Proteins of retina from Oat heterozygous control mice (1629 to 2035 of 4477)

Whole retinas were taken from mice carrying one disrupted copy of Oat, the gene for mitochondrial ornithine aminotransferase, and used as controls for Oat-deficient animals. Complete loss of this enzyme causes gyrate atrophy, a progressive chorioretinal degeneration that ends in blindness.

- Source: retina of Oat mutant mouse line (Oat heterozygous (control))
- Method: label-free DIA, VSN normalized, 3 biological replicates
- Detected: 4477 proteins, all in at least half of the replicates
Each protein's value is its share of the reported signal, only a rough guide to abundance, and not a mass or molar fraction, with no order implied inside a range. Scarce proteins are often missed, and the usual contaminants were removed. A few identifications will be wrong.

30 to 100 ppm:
symbol	protein
Abhd6	Monoacylglycerol lipase ABHD6
Ablim1	Actin-binding LIM protein 1
Ablim2	Actin-binding LIM protein 2
Acadsb	Short/branched chain specific acyl-CoA dehydrogenase, mitochondrial
Acbd3	Golgi resident protein GCP60
Acot11	Acyl-coenzyme A thioesterase 11
Acot9	Acyl-coenzyme A thioesterase 9, mitochondrial
Acsf2	Medium-chain acyl-CoA ligase ACSF2, mitochondrial
Adprh	ADP-ribosylhydrolase ARH1
Afdn	Afadin
Agap3	Arf-GAP with GTPase, ANK repeat and PH domain-containing protein 3
Ahcyl2	Putative adenosylhomocysteinase 3
Ahsa1	Activator of 90 kDa heat shock protein ATPase homolog 1
Aimp1	Aminoacyl tRNA synthase complex-interacting multifunctional protein 1
Aimp2	Aminoacyl tRNA synthase complex-interacting multifunctional protein 2
Aldh18a1	Delta-1-pyrroline-5-carboxylate synthase
Aldh4a1	Delta-1-pyrroline-5-carboxylate dehydrogenase, mitochondrial
Alkbh5	RNA demethylase ALKBH5
Amacr	Alpha-methylacyl-CoA racemase
Ampd3	AMP deaminase 3
Ap1g1	AP-1 complex subunit gamma-1
Aqp1	Aquaporin-1
Arglu1	Arginine and glutamate-rich protein 1
Arhgap32	Rho GTPase-activating protein 32
Arih1	E3 ubiquitin-protein ligase ARIH1
Arpin	Arpin
Arr3	Arrestin-C
As3mt	Arsenite methyltransferase
Asap2	Arf-GAP with SH3 domain, ANK repeat and PH domain-containing protein 2
Asph	Aspartyl/asparaginyl beta-hydroxylase
Ate1	Arginyl-tRNA--protein transferase 1
Atox1	Copper transport protein ATOX1
Atp2b3	Calcium-transporting ATPase
Atp2b4	Plasma membrane calcium-transporting ATPase 4
Atp6ap1	V-type proton ATPase subunit S1
Atp6v1b1	V-type proton ATPase subunit B, kidney isoform
Atp8a2	Phospholipid-transporting ATPase IB
Bag6	Large proline-rich protein BAG6
Bbs4	BBSome complex member BBS4
Bcl2l13	Bcl-2-like protein 13
Bles03	UPF0696 protein C11orf68 homolog
Blvrb	Flavin reductase (NADPH)
Ca3	Carbonic anhydrase 3
Cap2	Adenylyl cyclase-associated protein 2
Capns1	Calpain small subunit 1
Cat	Catalase
Cbr3	Carbonyl reductase [NADPH] 3
Cbr4	3-oxoacyl-[acyl-carrier-protein] reductase
Ccdc177	Coiled-coil domain-containing protein 177
Ccdc47	PAT complex subunit CCDC47
Cd2bp2	CD2 antigen cytoplasmic tail-binding protein 2
Cd47	Leukocyte surface antigen CD47
Cdkn1b	Cyclin-dependent kinase inhibitor 1B
Cdkn2aip	CDKN2A-interacting protein
Cdr2	Cerebellar degeneration-related protein 2
Cfap20	Cilia- and flagella-associated protein 20
Chmp6	Charged multivesicular body protein 6
Chp1	Calcineurin B homologous protein 1
Clic6	Chloride intracellular channel protein 6
Clpp	ATP-dependent Clp protease proteolytic subunit, mitochondrial
Cmtr1	Cap-specific mRNA (nucleoside-2'-O-)-methyltransferase 1
Cnp	2',3'-cyclic-nucleotide 3'-phosphodiesterase
Comtd1	Catechol O-methyltransferase domain-containing protein 1
Cope	Coatomer subunit epsilon
Cops3	COP9 signalosome complex subunit 3
Coro1a	Coronin-1A
Coro7	Coronin-7
Cplx2	Complexin-2
Cpne5	Copine-5
Cpsf7	Cleavage and polyadenylation specificity factor subunit 7
Creb1	Cyclic AMP-responsive element-binding protein 1
Crnkl1	Crooked neck-like protein 1
Crot	Peroxisomal carnitine O-octanoyltransferase
Crybb2	Beta-crystallin B2
Csnk1a1	Casein kinase I isoform alpha
Csnk2a2	Casein kinase II subunit alpha'
Cspg5	Chondroitin sulfate proteoglycan 5
Ctc1	CST complex subunit CTC1
Ctnnbl1	Beta-catenin-like protein 1
Ctnnd2	Catenin delta-2
Cul1	Cullin-1
Cul4a	Cullin-4A
Cul4b	Cullin-4B
Cutc	Copper homeostasis protein cutC homolog
Cyb5a	Cytochrome b5
Czib	CXXC motif containing zinc binding protein
Dclk2	Serine/threonine-protein kinase DCLK2
Dctn3	Dynactin subunit 3
Ddi2	Protein DDI1 homolog 2
Ddx23	RNA helicase
Dguok	Deoxyguanosine kinase, mitochondrial
Dhrs1	Dehydrogenase/reductase SDR family member 1
Dhrs7b	Dehydrogenase/reductase SDR family member 7B
Dlg3	Disks large homolog 3
Dmd	Dystrophin
Dnaja1	DnaJ homolog subfamily A member 1
Dnajc11	DnaJ homolog subfamily C member 11
Dpy30	Protein dpy-30 homolog
Dr1	Protein Dr1
Drg1	Developmentally-regulated GTP-binding protein 1
Echdc1	Ethylmalonyl-CoA decarboxylase
Edf1	Endothelial differentiation-related factor 1
Eea1	Early endosome antigen 1
Ehd4	EH domain-containing protein 4
Eif1ax	Eukaryotic translation initiation factor 1A, X-chromosomal
Eif2a	Eukaryotic translation initiation factor 2A
Eif3g	Eukaryotic translation initiation factor 3 subunit G
Eif4e	Eukaryotic translation initiation factor 4E
Eif4g3	Eukaryotic translation initiation factor 4 gamma 3
Eif5	Eukaryotic translation initiation factor 5
Eif6	Eukaryotic translation initiation factor 6
Eipr1	EARP and GARP complex-interacting protein 1
Elavl3	ELAV-like protein 3
Elmod2	ELMO domain-containing protein 2
Eloc	Elongin-C
Elp3	Elongator complex protein 3
Emc2	ER membrane protein complex subunit 2
Emc8	ER membrane protein complex subunit 8
Endog	Endonuclease G, mitochondrial
Engase	Cytosolic endo-beta-N-acetylglucosaminidase
Erc1	ELKS/Rab6-interacting/CAST family member 1
Ergic1	Endoplasmic reticulum-Golgi intermediate compartment protein 1
Exog	Nuclease EXOG, mitochondrial
Fah	Fumarylacetoacetase
Fam114a2	Protein FAM114A2
Fbxo22	F-box only protein 22
Fech	Ferrochelatase, mitochondrial
Fhl1	Four and a half LIM domains protein 1
Fkbp5	Peptidyl-prolyl cis-trans isomerase FKBP5
Flnb	Filamin-B
Fryl	FRY-like transcription coactivator
Fsd1l	FSD1-like protein
Fuom	Fucose mutarotase
Fxr2	RNA-binding protein FXR2
Gaa	Lysosomal alpha-glucosidase
Gabbr1	Gamma-aminobutyric acid type B receptor subunit 1
Gad1	Glutamate decarboxylase 1
Gad2	Glutamate decarboxylase 2
Gale	UDP-glucose 4-epimerase
Galk1	Galactokinase
Galk2	N-acetylgalactosamine kinase
Gbf1	Golgi-specific brefeldin A-resistance guanine nucleotide exchange factor 1
Gclc	Glutamate--cysteine ligase catalytic subunit
Gcn1	Stalled ribosome sensor GCN1
Gdap1l1	Ganglioside-induced differentiation-associated protein 1-like 1
Get4	Golgi to ER traffic protein 4 homolog
Gfm1	Elongation factor G, mitochondrial
Gldc	Glycine dehydrogenase (decarboxylating), mitochondrial
Glg1	Golgi apparatus protein 1
Glmn	Glomulin
Gm5478	Predicted pseudogene 5478
Gng3	Guanine nucleotide-binding protein G(I)/G(S)/G(O) subunit gamma-3
Gng4	Guanine nucleotide-binding protein G(I)/G(S)/G(O) subunit gamma-4
Golim4	Golgi integral membrane protein 4
Gorasp2	Golgi reassembly-stacking protein 2
Gpd2	Glycerol-3-phosphate dehydrogenase, mitochondrial
Gripap1	GRIP1-associated protein 1
Grpel1	GrpE protein homolog 1, mitochondrial
Gsk3a	Glycogen synthase kinase-3 alpha
Gstt3	Glutathione S-transferase theta-3
Gstz1	Maleylacetoacetate isomerase
Gtf2b	Transcription initiation factor IIB
Gtf3c4	General transcription factor 3C polypeptide 4
Hck	Tyrosine-protein kinase HCK
Hdac2	Histone deacetylase 2
Heph	Hephaestin
Herc4	Probable E3 ubiquitin-protein ligase HERC4
Hmox2	Heme oxygenase 2
Hook3	Protein Hook homolog 3
Hpcal4	Hippocalcin-like protein 4
Hsd17b11	Estradiol 17-beta-dehydrogenase 11
Impact	Protein IMPACT
Iqsec1	IQ motif and SEC7 domain-containing protein 1
Isyna1	Inositol-3-phosphate synthase 1
Itpa	Inosine triphosphate pyrophosphatase
Kbtbd11	Kelch repeat and BTB domain-containing protein 11
Kctd8	BTB/POZ domain-containing protein KCTD8
Kdm1a	Lysine-specific histone demethylase 1A
Kif1a	Kinesin-like protein KIF1A
Klc1	Kinesin light chain 1
Klc4	Kinesin light chain 4
L2hgdh	L-2-hydroxyglutarate dehydrogenase, mitochondrial
Lin7c	Protein lin-7 homolog C
Lpgat1	Acyl-CoA:lysophosphatidylglycerol acyltransferase 1
Lrit1	Leucine-rich repeat, immunoglobulin-like domain and transmembrane domain-containing protein 1
Lrrc47	Leucine-rich repeat-containing protein 47
Lsm14a	Protein LSM14 homolog A
Lsm2	U6 snRNA-associated Sm-like protein LSm2
Luc7l	Putative RNA-binding protein Luc7-like 1
Lypla2	Acyl-protein thioesterase 2
M6pr	Cation-dependent mannose-6-phosphate receptor
Macrod1	ADP-ribose glycohydrolase MACROD1
Magoh	Protein mago nashi homolog
Maob	Amine oxidase [flavin-containing] B
Mapda	N6-Methyl-AMP deaminase
Mapre1	Microtubule-associated protein RP/EB family member 1
Mccc1	Methylcrotonoyl-CoA carboxylase subunit alpha, mitochondrial
Mccc2	Methylcrotonoyl-CoA carboxylase beta chain, mitochondrial
Mdp1	Magnesium-dependent phosphatase 1
Mesd	LRP chaperone MESD
Metap2	Methionine aminopeptidase 2
Mfge8	Lactadherin
Mfn2	Mitofusin-2
Mia3	Transport and Golgi organization protein 1 homolog
Micos13	MICOS complex subunit MIC13
Micu3	Calcium uptake protein 3, mitochondrial
Mlf2	Myeloid leukemia factor 2
Mmut	Methylmalonyl-CoA mutase, mitochondrial
Mogs	Mannosyl-oligosaccharide glucosidase
Mpdz	Multiple PDZ domain protein
Mpp1	55 kDa erythrocyte membrane protein
Mtco1	Cytochrome c oxidase subunit 1
Mtfp1	Mitochondrial fission process protein 1
Mtss2	Protein MTSS 2
Mtx2	Metaxin-2
Myh11	Myosin-11
Myof	Myoferlin
Naa15	N-alpha-acetyltransferase 15, NatA auxiliary subunit
Ncbp2	Nuclear cap-binding protein subunit 2
Ncoa5	Nuclear receptor coactivator 5
Ndufa11	NADH dehydrogenase [ubiquinone] 1 alpha subcomplex subunit 11
Ndufa5	NADH dehydrogenase [ubiquinone] 1 alpha subcomplex subunit 5
Ndufaf3	NADH dehydrogenase [ubiquinone] 1 alpha subcomplex assembly factor 3
Ndufb11	NADH dehydrogenase [ubiquinone] 1 beta subcomplex subunit 11, mitochondrial
Nectin1	Nectin-1
Nfu1	NFU1 iron-sulfur cluster scaffold homolog, mitochondrial
Nlgn3	Neuroligin-3
Nme2	Nucleoside diphosphate kinase B
Nmt1	Glycylpeptide N-tetradecanoyltransferase 1
Nnt	NAD(P) transhydrogenase, mitochondrial
Nrdc	Nardilysin
Nt5c	5'(3')-deoxyribonucleotidase, cytosolic type
Nt5e	5'-nucleotidase
Nudcd1	NudC domain-containing protein 1
Nudt4	Diphosphoinositol polyphosphate phosphohydrolase 2
Nup155	Nuclear pore complex protein Nup155
Nup205	Nucleoporin 205
Nxf1	Nuclear RNA export factor 1
Osbpl1a	Oxysterol-binding protein-related protein 1
Osgep	tRNA N6-adenosine threonylcarbamoyltransferase
Pacsin3	Protein kinase C and casein kinase II substrate protein 3
Pcif1	mRNA (2'-O-methyladenosine-N(6)-)-methyltransferase
Pck2	Phosphoenolpyruvate carboxykinase [GTP], mitochondrial
Pcyt2	Ethanolamine-phosphate cytidylyltransferase
Pdxdc1	Pyridoxal-dependent decarboxylase domain-containing protein 1
Pgam5	Serine/threonine-protein phosphatase PGAM5, mitochondrial
Pgm3	Phosphoacetylglucosamine mutase
Phax	Phosphorylated adapter RNA export protein
Phpt1	14 kDa phosphohistidine phosphatase
Picalm	Phosphatidylinositol-binding clathrin assembly protein
Pigt	GPI-anchor transamidase component PIGT
Pip4k2b	Phosphatidylinositol 5-phosphate 4-kinase type-2 beta
Pithd1	PITH domain-containing protein 1
Pitpnm3	Membrane-associated phosphatidylinositol transfer protein 3
Plaa	Phospholipase A-2-activating protein
Plcb4	1-phosphatidylinositol 4,5-bisphosphate phosphodiesterase
Plch1	1-phosphatidylinositol 4,5-bisphosphate phosphodiesterase eta-1
Plch2	1-phosphatidylinositol 4,5-bisphosphate phosphodiesterase eta-2
Pld3	5'-3' exonuclease PLD3
Pnkp	Bifunctional polynucleotide phosphatase/kinase
Pnn	Pinin
Ppfia2	Liprin-alpha-2
Ppil1	Peptidyl-prolyl cis-trans isomerase-like 1
Ppil4	Peptidyl-prolyl cis-trans isomerase-like 4
Ppp1cb	Serine/threonine-protein phosphatase PP1-beta catalytic subunit
Ppp2r5b	Serine/threonine-protein phosphatase 2A 56 kDa regulatory subunit beta isoform
Ppp3r1	Calcineurin subunit B type 1
Ppp5c	Serine/threonine-protein phosphatase 5
Ppp6r3	Serine/threonine-protein phosphatase 6 regulatory subunit 3
Ppt1	Palmitoyl-protein thioesterase 1
Preb	Guanine nucleotide-exchange factor SEC12
Prkca	Protein kinase C alpha type
Prmt5	Protein arginine N-methyltransferase 5
Prpf40a	Pre-mRNA-processing factor 40 homolog A
Prpsap1	Phosphoribosyl pyrophosphate synthase-associated protein 1
Prpsap2	Phosphoribosyl pyrophosphate synthase-associated protein 2
Prune1	Exopolyphosphatase PRUNE1
Prxl2b	Prostamide/prostaglandin F synthase
Psmd7	26S proteasome non-ATPase regulatory subunit 7
Psme1	Proteasome activator complex subunit 1
Psme2	Proteasome activator complex subunit 2
Psme3	Proteasome activator complex subunit 3
Ptbp1	Polypyrimidine tract-binding protein 1
Ptbp2	Polypyrimidine tract-binding protein 2
Pter	N-acetyltaurine hydrolase
Ptprd	Receptor-type tyrosine-protein phosphatase delta
Pycr2	Pyrroline-5-carboxylate reductase 2
Pygl	Glycogen phosphorylase, liver form
QNG1	Queuosine 5'-phosphate N-glycosylase/hydrolase
Rab6a	Ras-related protein Rab-6A
Rabgap1	Rab GTPase-activating protein 1
Rabl6	Rab-like protein 6
Rars2	Probable arginine--tRNA ligase, mitochondrial
Rbm10	RNA-binding protein 10
Rcc2	Protein RCC2
Relch	RAB11-binding protein RELCH
Rpa1	Replication protein A 70 kDa DNA-binding subunit
Rpl21	Large ribosomal subunit protein eL21
Rpl32	Large ribosomal subunit protein eL32
Rpl38	Large ribosomal subunit protein eL38
Rps26	Small ribosomal subunit protein eS26
Rps27	Small ribosomal subunit protein eS27
Rps5	Small ribosomal subunit protein uS7
Rps6ka5	Ribosomal protein S6 kinase alpha-5
Rragc	Ras-related GTP-binding protein C
Rrbp1	Ribosome-binding protein 1
Samd11	Sterile alpha motif domain-containing protein 11
Samhd1	Deoxynucleoside triphosphate triphosphohydrolase SAMHD1
Sar1b	Small COPII coat GTPase SAR1B
Sart1	U4/U6.U5 tri-snRNP-associated protein 1
Scai	Protein SCAI
Sdr39u1	Epimerase family protein SDR39U1
Sec11a	Signal peptidase complex catalytic subunit SEC11A
Sec24b	Sec24-related gene family, member B (S. cerevisiae)
Selenoh	Selenoprotein H
Septin9	Septin-9
Serbp1	SERPINE1 mRNA-binding protein 1
Serpina3k	Serine protease inhibitor A3K
Sf3b5	Splicing factor 3B subunit 5
Sin3a	Paired amphipathic helix protein Sin3a
Skic8	Superkiller complex protein 8
Slc16a3	Monocarboxylate transporter 4
Slc1a4	Neutral amino acid transporter A
Slc25a20	Mitochondrial carnitine/acylcarnitine carrier protein
Slc25a27	Mitochondrial uncoupling protein 4
Slc25a33	Solute carrier family 25 member 33
Slc27a4	Long-chain fatty acid transport protein 4
Slc7a8	Large neutral amino acids transporter small subunit 2
Slc8a1	Sodium/calcium exchanger 1
Smarca2	SWI/SNF-related matrix-associated actin-dependent regulator of chromatin subfamily A member 2
Smarcb1	SWI/SNF-related matrix-associated actin-dependent regulator of chromatin subfamily B member 1
Snca	Alpha-synuclein
Snrpf	Small nuclear ribonucleoprotein F
Snu13	NHP2-like protein 1
Snx27	Sorting nexin-27
Snx5	Sorting nexin-5
Snx6	Sorting nexin-6
Spon1	Spondin-1
Srcin1	SRC kinase signaling inhibitor 1
Srgap3	SLIT-ROBO Rho GTPase-activating protein 3
Srp68	Signal recognition particle subunit SRP68
Srpk2	SRSF protein kinase 2
Stam	Signal transducing adapter molecule 1
Stard10	START domain-containing protein 10
Strbp	Spermatid perinuclear RNA-binding protein
Strn3	Striatin-3
Strn4	Striatin-4
Syne1	Nesprin-1
Tbca	Tubulin-specific chaperone A
Tbcb	Tubulin-folding cofactor B
Tbcc	Tubulin-specific chaperone C
Tbl2	Transducin beta-like protein 2
Tceal5	Transcription elongation factor A protein-like 5
Tdrkh	Tudor and KH domain-containing protein
Terf2ip	Telomeric repeat-binding factor 2-interacting protein 1
Tfam	Transcription factor A, mitochondrial
Tfrc	Transferrin receptor protein 1
Tm9sf3	Transmembrane 9 superfamily member 3
Tmed7	Transmembrane p24-trafficking protein 7
Tmed9	Transmembrane emp24 domain-containing protein 9
Tmem109	Voltage-gated monoatomic cation channel TMEM109
Tmem33	Transmembrane protein 33
Tmx3	Protein disulfide-isomerase TMX3
Tollip	Toll-interacting protein
Tomm40	Mitochondrial import receptor subunit TOM40 homolog
Tpmt	Thiopurine S-methyltransferase
Tpp1	Tripeptidyl-peptidase 1
Tpp2	Tripeptidyl-peptidase 2
Trip12	E3 ubiquitin-protein ligase TRIP12
Trir	Telomerase RNA component interacting RNase
Trmt112	Multifunctional methyltransferase subunit TRM112-like protein
Tsfm	Elongation factor Ts, mitochondrial
Tst	Thiosulfate sulfurtransferase
Ttr	Transthyretin
Tuba8	Tubulin alpha-8 chain
Uba6	Ubiquitin-like modifier-activating enzyme 6
Ubap2l	Ubiquitin-associated protein 2-like
Ube2o	(E3-independent) E2 ubiquitin-conjugating enzyme UBE2O
Ublcp1	Ubiquitin-like domain-containing CTD phosphatase 1
Ubqln1	Ubiquilin-1
Ufd1	Ubiquitin recognition factor in ER-associated degradation protein 1
Ufl1	E3 UFM1-protein ligase 1
Uqcc1	Ubiquinol-cytochrome c reductase complex assembly factor 1
Uqcc2	Ubiquinol-cytochrome c reductase complex assembly factor 2
Vac14	Protein VAC14 homolog
Vasn	Vasorin
Vbp1	Prefoldin subunit 3
Vma21	Vacuolar ATPase assembly integral membrane protein Vma21
Vma22	Vacuolar ATPase assembly protein VMA22
Vps18	Vacuolar protein sorting-associated protein 18 homolog
Vps28	Vacuolar protein sorting-associated protein 28 homolog
Vwa5a	von Willebrand factor A domain-containing protein 5A
Wbp2	WW domain-binding protein 2
Wdr17	WD repeat domain 17
Wdr77	Methylosome protein WDR77
Wrnip1	ATPase WRNIP1
Xrn2	5'-3' exoribonuclease 2
Ykt6	Synaptobrevin homolog YKT6
Yy1	Transcriptional repressor protein YY1
Znf326	DBIRD complex subunit ZNF326
Znf512	Zinc finger protein 512

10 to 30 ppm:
symbol	description
Cdhr1	Cadherin-related family member 1
Ddx3y	ATP-dependent RNA helicase DDX3Y
Ndufs6	NADH dehydrogenase [ubiquinone] iron-sulfur protein 6, mitochondrial
Pin4	Peptidyl-prolyl cis-trans isomerase NIMA-interacting 4
Rbm3	RNA-binding protein 3
Usp47	Ubiquitin carboxyl-terminal hydrolase 47